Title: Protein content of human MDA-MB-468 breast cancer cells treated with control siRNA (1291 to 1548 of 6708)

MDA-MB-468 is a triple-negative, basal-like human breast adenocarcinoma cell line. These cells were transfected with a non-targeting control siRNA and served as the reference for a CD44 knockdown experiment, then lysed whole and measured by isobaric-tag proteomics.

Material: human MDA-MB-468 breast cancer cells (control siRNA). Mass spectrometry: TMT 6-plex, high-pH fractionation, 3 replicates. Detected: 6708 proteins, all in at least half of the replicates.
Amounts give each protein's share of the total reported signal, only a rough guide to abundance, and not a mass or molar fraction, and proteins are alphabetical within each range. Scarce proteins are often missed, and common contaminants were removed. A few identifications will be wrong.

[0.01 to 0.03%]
ACP1 (Low molecular weight phosphotyrosine protein phosphatase); ACSF2 (Medium-chain acyl-CoA ligase ACSF2, mitochondrial); ACSS2 (Acetyl-coenzyme A synthetase, cytoplasmic); ADSL (Adenylosuccinate lyase); AGR2 (Anterior gradient protein 2 homolog); AHCTF1 (Protein ELYS); ALDH16A1 (Aldehyde dehydrogenase family 16 member A1); ANP32E (Acidic leucine-rich nuclear phosphoprotein 32 family member E); AQR (RNA helicase aquarius); ARF4 (ADP-ribosylation factor 4); ARFGAP2 (ADP-ribosylation factor GTPase-activating protein 2); ARFGAP3 (ADP-ribosylation factor GTPase-activating protein 3).
ARGLU1 (Arginine and glutamate-rich protein 1); ARL1 (ADP-ribosylation factor-like protein 1); ARPC3 (Actin-related protein 2/3 complex subunit 3); ARPC5L (Actin-related protein 2/3 complex subunit 5-like protein); ASH2L (Set1/Ash2 histone methyltransferase complex subunit ASH2); ATP6V1H (V-type proton ATPase subunit H); ATXN2L (Ataxin-2-like protein); AZGP1 (Zinc-alpha-2-glycoprotein); B2M (Beta-2-microglobulin form pI 5.3); BAIAP2 (BAR/IMD domain-containing adapter protein 2); BANF1 (Barrier-to-autointegration factor); BLVRA (Biliverdin reductase A).
BRD4 (Bromodomain-containing protein 4); BROX (BRO1 domain-containing protein BROX); BSG (Basigin); BUB3 (Mitotic checkpoint protein BUB3); CAB39 (Calcium-binding protein 39); CAMK2G (Calcium/calmodulin-dependent protein kinase type II subunit gamma); CCDC6 (Coiled-coil domain-containing protein 6); CD109 (CD109 antigen); CD9 (Tetraspanin); CDC42 (Cell division control protein 42 homolog); CDK11B (Cyclin-dependent kinase 11B); CGN (Cingulin).
CIAPIN1 (Anamorsin); CLASP1 (CLIP-associating protein 1); CLPB (Mitochondrial disaggregase); CLPTM1 (Putative lipid scramblase CLPTM1); CORO1A (Coronin-1A); CPSF6 (Cleavage and polyadenylation specificity factor subunit 6); CPSF7 (Cleavage and polyadenylation specificity factor subunit 7); CRNKL1 (Crooked neck-like protein 1); CSTF2 (Cleavage stimulation factor subunit 2); CTBP2 (C-terminal-binding protein 2); CTR9 (RNA polymerase-associated protein CTR9 homolog); CUL2 (Cullin-2).
CYP27A1 (Sterol 26-hydroxylase, mitochondrial); DAP3 (Small ribosomal subunit protein mS29); DARS2 (Aspartate--tRNA ligase, mitochondrial); DDX41 (Probable ATP-dependent RNA helicase DDX41); DDX42 (ATP-dependent RNA helicase DDX42); DDX56 (Probable ATP-dependent RNA helicase DDX56); DENR (Density-regulated protein); DERA (Deoxyribose-phosphate aldolase); DHX16 (Pre-mRNA-splicing factor ATP-dependent RNA helicase DHX16); DIDO1 (Death-inducer obliterator 1); DIS3 (Exosome complex exonuclease RRP44); DNAJC3 (DnaJ homolog subfamily C member 3).
DNPEP (Aspartyl aminopeptidase); DRG2 (Developmentally-regulated GTP-binding protein 2); DTX3L (E3 ubiquitin-protein ligase DTX3L); DUT (Deoxyuridine 5'-triphosphate nucleotidohydrolase, mitochondrial); DYNC1LI2 (Cytoplasmic dynein 1 light intermediate chain 2); EEF1E1 (Eukaryotic translation elongation factor 1 epsilon-1); EIF2B1 (Translation initiation factor eIF2B subunit alpha); EIF3F (Eukaryotic translation initiation factor 3 subunit F); EIF4A2 (Eukaryotic initiation factor 4A-II); EIF6 (Eukaryotic translation initiation factor 6); ELP1 (Elongator complex protein 1); ENAH (Protein enabled homolog).
ERP44 (Endoplasmic reticulum resident protein 44); EXOC1 (Exocyst complex component 1); EXOC3 (Exocyst complex component 3); EXOC7 (Exocyst complex component 7); EXOSC10 (Exosome complex component 10); FAF2 (FAS-associated factor 2); FAM120A (Constitutive coactivator of PPAR-gamma-like protein 1); FDXR (NADPH:adrenodoxin oxidoreductase, mitochondrial); FLOT2 (Flotillin-2); G3BP2 (Ras GTPase-activating protein-binding protein 2); GAA (Lysosomal alpha-glucosidase); GALNT7 (N-acetylgalactosaminyltransferase 7).
GCDH (Glutaryl-CoA dehydrogenase, mitochondrial); GFM1 (Elongation factor G, mitochondrial); GGH (Gamma-glutamyl hydrolase); GLS (Glutaminase kidney isoform, mitochondrial); GLUL (Glutamine synthetase); GNB2 (Guanine nucleotide-binding protein G(I)/G(S)/G(T) subunit beta-2); GNPDA1 (Glucosamine-6-phosphate deaminase 1); GOLGA2 (Golgin subfamily A member 2); GOLGA3 (Golgin subfamily A member 3); GOPC (Golgi-associated PDZ and coiled-coil motif-containing protein); GORASP2 (Golgi reassembly-stacking protein 2); GTF2F2 (General transcription factor IIF subunit 2).
GTF3C1 (General transcription factor 3C polypeptide 1); GTF3C4 (General transcription factor 3C polypeptide 4); GYS1 (Glycogen [starch] synthase, muscle); H1-1 (Histone H1.1); HAT1 (Histone acetyltransferase type B catalytic subunit); HEATR3 (HEAT repeat-containing protein 3); HELZ2 (3'-5' exoribonuclease HELZ2); HIBCH (3-hydroxyisobutyryl-CoA hydrolase, mitochondrial); HLA-C (HLA class I histocompatibility antigen, C alpha chain); HLTF (Helicase-like transcription factor); HMGCL (Hydroxymethylglutaryl-CoA lyase, mitochondrial); HMGN3 (High mobility group nucleosome-binding domain-containing protein 3).
HSD17B12 (Very-long-chain 3-oxoacyl-CoA reductase); HSPA2 (Heat shock-related 70 kDa protein 2); IDH3B (Isocitrate dehydrogenase 3 (NAD+) beta, isoform CRA_d); IFIT1 (Antiviral innate immune response effector IFIT1); ILKAP (Integrin-linked kinase-associated serine/threonine phosphatase 2C); IMPA2 (Inositol monophosphatase 2); ITGAV (Integrin alpha-V); KIF2C (Kinesin-like protein KIF2C); KLC1 (Kinesin light chain 1); KRI1 (Protein KRI1 homolog); LAD1 (Ladinin-1); LAMP1 (Lysosome-associated membrane glycoprotein 1).
LARP4B (La-related protein 4B); LBR (Delta(14)-sterol reductase LBR); LEMD2 (LEM domain-containing protein 2); LIG3 (DNA ligase 3); LMAN1 (Protein ERGIC-53); LMO7 (LIM domain only protein 7); LPCAT2 (Lysophosphatidylcholine acyltransferase 2); MARK2 (Serine/threonine-protein kinase MARK2); MCCC2 (Methylcrotonoyl-CoA carboxylase beta chain, mitochondrial); ME1 (NADP-dependent malic enzyme); MIA3 (Transport and Golgi organization protein 1 homolog); MLEC (Malectin).
MOGS (Mannosyl-oligosaccharide glucosidase); MORC2 (ATPase MORC2); MPHOSPH10 (U3 small nucleolar ribonucleoprotein protein MPP10); MRI1 (Methylthioribose-1-phosphate isomerase); MRPL12 (Large ribosomal subunit protein bL12m); MRPL15 (Large ribosomal subunit protein uL15m); MRPS22 (Small ribosomal subunit protein mS22); MTAP (S-methyl-5'-thioadenosine phosphorylase); MVD (Diphosphomevalonate decarboxylase); MYO9B (Unconventional myosin-IXb); NAA10 (N-alpha-acetyltransferase 10); NAA50 (N-alpha-acetyltransferase 50).
NAE1 (NEDD8-activating enzyme E1 regulatory subunit); NAXE (NAD(P)H-hydrate epimerase); NCAPH (Condensin complex subunit 2); NDC80 (Kinetochore protein NDC80 homolog); NDUFS2 (NADH dehydrogenase [ubiquinone] iron-sulfur protein 2, mitochondrial); NDUFS3 (NADH dehydrogenase [ubiquinone] iron-sulfur protein 3, mitochondrial); NDUFV1 (NADH dehydrogenase [ubiquinone] flavoprotein 1, mitochondrial); NEDD8-MDP1 (Protein NEDD8-MDP1); NFKB2 (Nuclear factor NF-kappa-B p100 subunit); NIBAN1 (Protein Niban 1); NIPSNAP1 (Protein NipSnap homolog 1); NLRP2 (NACHT, LRR and PYD domains-containing protein 2).
NOC2L (Nucleolar complex protein 2 homolog); NOL10 (Nucleolar protein 10); NT5E (5'-nucleotidase); NUP133 (Nuclear pore complex protein Nup133); NXF1 (Nuclear RNA export factor 1); OSBPL9 (Oxysterol-binding protein-related protein 9); PDXK (Pyridoxal kinase); PFDN2 (Prefoldin subunit 2); PFKM (ATP-dependent 6-phosphofructokinase, muscle type); PGM3 (Phosphoacetylglucosamine mutase); PIP4K2C (Phosphatidylinositol 5-phosphate 4-kinase type-2 gamma); POLDIP3 (Polymerase delta-interacting protein 3).
POLR1A (DNA-directed RNA polymerase I subunit RPA1); PPIE (Peptidyl-prolyl cis-trans isomerase E); PPIF (Peptidyl-prolyl cis-trans isomerase F, mitochondrial); PPIH (Peptidyl-prolyl cis-trans isomerase H); PPP2R5D (Serine/threonine-protein phosphatase 2A 56 kDa regulatory subunit delta isoform); PPP3CA (Protein phosphatase 3 catalytic subunit alpha); PRDX4 (Peroxiredoxin-4); PRPF3 (U4/U6 small nuclear ribonucleoprotein Prp3); PRPF4 (U4/U6 small nuclear ribonucleoprotein Prp4); PRXL2A (Peroxiredoxin-like 2A); PSMB8 (Proteasome subunit beta type-8); PSMD10 (26S proteasome non-ATPase regulatory subunit 10).
PSMD8 (26S proteasome non-ATPase regulatory subunit 8); PSME3 (Proteasome activator complex subunit 3); PSPC1 (Paraspeckle component 1); PTCD3 (Small ribosomal subunit protein mS39); PTGES2 (Prostaglandin E synthase 2); PTPA (Serine/threonine-protein phosphatase 2A activator); PTPN11 (Tyrosine-protein phosphatase non-receptor type 11); PTPN2 (Tyrosine-protein phosphatase non-receptor type 2); PTPN23 (Tyrosine-protein phosphatase non-receptor type 23); PYCARD (Apoptosis-associated speck-like protein containing a CARD); RAB3GAP1 (Rab3 GTPase-activating protein catalytic subunit); RALA (Ras-related protein Ral-A).
RAP1B (Ras-related protein Rap-1b); RAP1GDS1 (Rap1 GTPase-GDP dissociation stimulator 1); RBM15 (RNA-binding protein 15); RBM26 (RNA-binding protein 26); RBM4 (RNA-binding protein 4); RFC1 (Replication factor C subunit 1); RHEB (GTP-binding protein Rheb); RHPN2 (Rhophilin-2); ROCK2 (Rho-associated protein kinase 2); RPL27A (Large ribosomal subunit protein uL15); RPS28 (Small ribosomal subunit protein eS28); RRP1 (Ribosomal RNA processing protein 1 homolog A).
RRS1 (Ribosome biogenesis regulatory protein homolog); S100P (Protein S100-P); SAMM50 (Sorting and assembly machinery component 50 homolog); SAP18 (Histone deacetylase complex subunit SAP18); SCFD1 (Sec1 family domain-containing protein 1); SCYL1 (N-terminal kinase-like protein); SEC13 (Protein SEC13 homolog); SEC61A1 (Protein transport protein Sec61 subunit alpha isoform 1); SERPINB5 (Serpin B5); SF1 (Splicing factor 1); SFXN1 (Sideroflexin-1); SH3GL1 (Endophilin-A2).
SLC25A4 (ADP/ATP translocase 1); SLIRP (SRA stem-loop-interacting RNA-binding protein, mitochondrial); SNRNP40 (U5 small nuclear ribonucleoprotein 40 kDa protein); SNRPA1 (U2 small nuclear ribonucleoprotein A'); SNX6 (Sorting nexin-6); SORD (Sorbitol dehydrogenase); SRP14 (Signal recognition particle 14 kDa protein); SRSF9 (Serine/arginine-rich splicing factor 9); SSR4 (Translocon-associated protein subunit delta); STT3B (Dolichyl-diphosphooligosaccharide--protein glycosyltransferase subunit STT3B); SUCLA2 (Succinate--CoA ligase [ADP-forming] subunit beta, mitochondrial); TACSTD2 (Tumor-associated calcium signal transducer 2).
TANC1 (Protein TANC1); TAP1 (Antigen peptide transporter 1); TAP2 (Antigen peptide transporter 2); TBL3 (Transducin beta-like protein 3); THEM6 (Protein THEM6); TJP1 (Tight junction protein 1 (Zona occludens 1), isoform CRA_a); TM9SF2 (Transmembrane 9 superfamily member 2); TOMM34 (Mitochondrial import receptor subunit TOM34); TPD52L1 (Tumor protein D53); TRIP12 (E3 ubiquitin-protein ligase TRIP12); TRMT10C (tRNA methyltransferase 10 homolog C); TRPS1 (Zinc finger transcription factor Trps1).
TSG101 (Tumor susceptibility gene 101 protein); TTC1 (Tetratricopeptide repeat protein 1); TUBA4A (Tubulin alpha-4A chain); TUBB6 (Tubulin beta-6 chain); U2AF1 (Splicing factor U2AF 35 kDa subunit); UBA3 (NEDD8-activating enzyme E1 catalytic subunit); UBE2I (SUMO-conjugating enzyme UBC9); UBE2K (Ubiquitin-conjugating enzyme E2 K); UFD1 (Ubiquitin recognition factor in ER-associated degradation protein 1); UPF2 (Regulator of nonsense transcripts 2); VAMP7 (Vesicle-associated membrane protein 7); VPS29 (Vacuolar protein sorting-associated protein 29).
VWA8 (von Willebrand factor A domain-containing protein 8); WBP11 (WW domain-binding protein 11); WDR3 (WD repeat-containing protein 3); WDR36 (WD repeat-containing protein 36); WDR43 (WD repeat-containing protein 43); XPNPEP1 (Xaa-Pro aminopeptidase 1).